Glycoside hydrolase family 15 (BT_4108) in Bacteroides thetaiotaomicron

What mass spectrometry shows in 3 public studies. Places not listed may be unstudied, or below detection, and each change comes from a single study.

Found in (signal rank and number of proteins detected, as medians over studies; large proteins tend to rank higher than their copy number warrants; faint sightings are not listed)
- cultured cells — rank 960 of 1500 (1 study)

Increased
- Bacteroides thetaiotaomicron VPI-5482 cultures in minimal medium; soy protein vs glucose as sole carbon source: quantified only in Soy protein (n=3)
- whole cells of Bacteroides thetaiotaomicron VPI-5482; BT1221 (G6PDH) deletion vs wild type: 2.4× (n=6)